## Canis lupus PSMD1 26S proteasome non-ATPase regulatory subunit 1

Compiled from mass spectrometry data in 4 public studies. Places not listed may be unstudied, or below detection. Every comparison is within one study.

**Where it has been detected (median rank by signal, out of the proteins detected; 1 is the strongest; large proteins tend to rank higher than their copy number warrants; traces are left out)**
* MDCK cells (Canis lupus familiaris with Influenza A virus)	no. 380 of 1300 (1 study)
* SI-6 cells (Canis lupus familiaris with Influenza A virus)	no. 390 of 1300 (1 study)
* mammary tumor	no. 620 of 2000 (1 study)
* endothelial colony-forming cells	no. 1200 of 7200 (1 study)

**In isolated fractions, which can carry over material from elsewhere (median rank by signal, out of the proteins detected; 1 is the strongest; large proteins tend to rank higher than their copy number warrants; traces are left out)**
* distal colon, mucus	no. 880 of 3600 (1 study)
* jejunum, mucus	no. 1000 of 3500 (1 study)